## CPS1 (Carboxypeptidase S) in Saccharomyces cerevisiae

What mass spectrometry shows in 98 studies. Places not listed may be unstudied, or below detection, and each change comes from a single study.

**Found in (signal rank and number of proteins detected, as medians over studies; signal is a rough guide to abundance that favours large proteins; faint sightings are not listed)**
  cultured cells; no. 580 of 3000 (86 studies, middle half 440 to 680)
  meiotic cells; no. 600 of 2600 (1 study)
  colonies; no. 630 of 2500 (1 study)

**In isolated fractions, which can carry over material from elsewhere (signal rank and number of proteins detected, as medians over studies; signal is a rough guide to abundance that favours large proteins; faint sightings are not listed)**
  cultured cells, vacuoles; no. 71 of 1600 (4 studies, 15 to 120)
  cultured cells, vacuolar membrane; no. 95 of 2600 (1 study)
  cultured cells, crude membranes; no. 260 of 3500 (1 study)
  cultured cells, carbonate-washed membranes; no. 270 of 2900 (1 study)
  cultured cells, 78,000 g pellet; no. 340 of 2800 (1 study)
  cultured cells, 6,000 g pellet; no. 480 of 4000 (1 study)
  cultured cells, 24,000 g pellet; no. 530 of 3400 (1 study)
  cultured cells, ER membranes, Rtn1 immunoisolation; no. 370 of 1600 (1 study)
  cultured cells, 12,000 g pellet; no. 560 of 3600 (1 study)
  cultured cells, 1,000 g pellet; no. 600 of 3900 (1 study)
  cultured cells, 3,000 g pellet; no. 670 of 3900 (1 study)
  cultured cells, soluble fraction; no. 610 of 2700 (2 studies, 560 to 660)
  cultured cells, mitochondria; no. 700 of 3500 (2 studies, 540 to 860)
  cultured cells, nucleus; no. 770 of 3400 (1 study)
  cultured cells, cytosol; no. 680 of 2600 (1 study)
  cultured cells, insoluble fraction; no. 760 of 2800 (1 study)

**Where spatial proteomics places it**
  vacuole; yeast cells

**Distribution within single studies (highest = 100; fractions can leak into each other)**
  fractions of cultured cells: ER membranes, Rtn1 immunoisolation 100, carbonate-washed membranes 76, crude membranes 74, whole 41
  fractions of cultured cells: 100 kDa filter retentate 100, 30 kDa filter retentate 48
  fractions of cultured cells: 6,000 g pellet 100, 78,000 g pellet 87, 1,000 g pellet 79, 3,000 g pellet 73, down to cytosol 45

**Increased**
  nitrogen limitation (C/N 30) vs carbon limitation — Saccharomyces cerevisiae chemostat cultures at dilution rate 0.2 per hour — 8.9× (n=2)
  nitrogen limitation (C/N 50) vs carbon limitation — Saccharomyces cerevisiae chemostat cultures at dilution rate 0.2 per hour — 11× (n=2)
  nitrogen limitation (C/N 115) vs carbon limitation — Saccharomyces cerevisiae chemostat cultures at dilution rate 0.2 per hour — 11× (n=2)
  NatA knockout vs wild type, both grown on glycerol — BY4741 yeast cells — 1.6× (n=3)
  ethanol vs glucose as carbon source, wild type — Saccharomyces cerevisiae cells — 1.8× (n=4)

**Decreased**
  two-compartment scale-down system with glucose gradients vs single well-mixed chemostat — glucose-limited chemostat cultures of Saccharomyces cerevisiae CEN.PK113-7D — 1.8× (n=18)
  37 °C for 60 min vs 25 °C, Hsf1-depleted Msn2/4-deleted cells — Saccharomyces cerevisiae cells — 1.5× (n=3)
  Hsf1 depletion with Msn2/Msn4 deletion vs wild type, at 37 °C for 60 min — Saccharomyces cerevisiae cells — 1.7× (n=3)
  2 h recovery vs YPE growth, wild type — Saccharomyces cerevisiae cells — 1.6× (n=3)

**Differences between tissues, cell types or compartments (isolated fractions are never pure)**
  Elo3-isolated ER membranes vs whole cell lysate — Saccharomyces cerevisiae cells expressing Elo3 bait grown in SCD complete medium — 2.6× higher (n=3)
  Rtn1-isolated ER membranes vs whole cell lysate — Saccharomyces cerevisiae cells expressing Rtn1 bait grown in SCD complete medium — 2.3× higher (n=3)

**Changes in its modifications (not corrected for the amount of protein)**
  S70 phosphorylation (P27614): rapamycin for 1 h vs untreated, in npr1 deletion cells — Saccharomyces cerevisiae cells grown in synthetic dextrose complete medium — 2.5× higher (n=3)